Rattus norvegicus Rabgap1 (RAB GTPase activating protein 1)

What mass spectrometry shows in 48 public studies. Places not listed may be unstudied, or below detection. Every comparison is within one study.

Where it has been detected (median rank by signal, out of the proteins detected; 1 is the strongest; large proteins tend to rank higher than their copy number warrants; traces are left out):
• neurointermediate lobe of pituitary; #730 of 7400 (2 studies, 590 to 870)
• spinal cord; #1000 of 6700 (2 studies, 490 to 1500)
• submandibular gland; #920 of 4700 (1 study)
• medial prefrontal cortex; #980 of 4500 (1 study)
• cortical neurons; #1100 of 4700 (1 study)
• nucleus accumbens; #1300 of 5900 (2 studies, 1000 to 1500)
• cardiomyocytes; #1300 of 5500 (1 study)
• medial amygdala; #1300 of 4500 (1 study)
• NR8383 cells; #1600 of 6000 (1 study)
• primitive heart tube; #1800 of 7100 (1 study)
• hippocampus; #1500 of 4800 (7 studies, 720 to 2600)
• frontal cortex; #1800 of 5800 (2 studies, 520 to 3100)
• left atrium; #1900 of 5600 (1 study)
• right atrium; #1900 of 5700 (1 study)
• kidney; #2300 of 7300 (3 studies, 2300 to 3500)
• INS-1 cells; #2000 of 5000 (1 study)
• brain; #1700 of 3600 (4 studies, 850 to 2300)
• oligodendrocyte precursor cells; #1700 of 3400 (1 study)
• heart primordium; #2500 of 7200 (1 study)
• neocortex; #1700 of 3300 (1 study)
• prostate; #1900 of 3900 (1 study)
• INS-1E cells; #3200 of 10000 (1 study)
• lung; #2800 of 7600 (2 studies, 2700 to 2800)
• left ventricle; #2400 of 5400 (1 study)
• cerebral cortex; #2000 of 3900 (1 study)
• right ventricle; #2400 of 5300 (1 study)
• R28 cells; #2200 of 4200 (1 study)
• cardiomyocyte-neuron co-culture; #1700 of 2500 (1 study)
• cultured neuronal cells; #2700 of 6300 (1 study)
• cardiac fibroblasts; #1800 of 2800 (1 study)
• cerebellum molecular layer; #2500 of 5100 (1 study)
• trigeminal ganglion; #2700 of 4800 (1 study)
• heart; #3200 of 6400 (3 studies, 2200 to 3200)
• cerebellar white matter; #2800 of 4900 (1 study)
• bone marrow mesenchymal stromal cells; #3600 of 7300 (1 study)
• liver; #3300 of 5600 (2 studies, 2900 to 3700)
• glomerulus; #3400 of 6200 (1 study)
• spermatocytes; #3000 of 4300 (1 study)
• testis; #3400 of 5600 (1 study)
• kidney tubules; #3600 of 5900 (1 study)

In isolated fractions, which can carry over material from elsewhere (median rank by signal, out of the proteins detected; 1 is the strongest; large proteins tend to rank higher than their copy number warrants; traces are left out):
• frontal cortex, synaptosomes; #640 of 6700 (1 study)
• L6 myoblasts, membranes; #920 of 6200 (1 study)
• hippocampus, synaptoneurosomes; #1100 of 3800 (1 study)
• INS-1E cells, cytoplasm; #1700 of 6800 (1 study)

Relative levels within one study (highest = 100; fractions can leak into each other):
• fractions of INS-1E cells: cytoplasm 100, whole 40, membranes 7, nucleus 5

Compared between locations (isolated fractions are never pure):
• Rattus norvegicus INS-1E cells; cytoplasm vs total lysate: 1.9x higher (n=3)
• Rattus norvegicus INS-1E cells; membrane fraction vs total lysate: 6.9x lower (n=3)
• Rattus norvegicus INS-1E cells; nucleus vs total lysate: 8.5x lower (n=3)
• heart tissue of rats; left atrium vs left ventricle: 1.6x higher (n=3)
• heart tissue of rats; right atrium vs right ventricle: 1.6x higher (n=3)

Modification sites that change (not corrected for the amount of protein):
• S56 phosphorylation (D3ZX42): differentiated rat L6 myotubes; DNP vs untreated: quantified only in DNP (n=4)
• S56 phosphorylation (D3ZX42): differentiated rat L6 myotubes; aripiprazole vs untreated: quantified only in aripiprazole (n=4)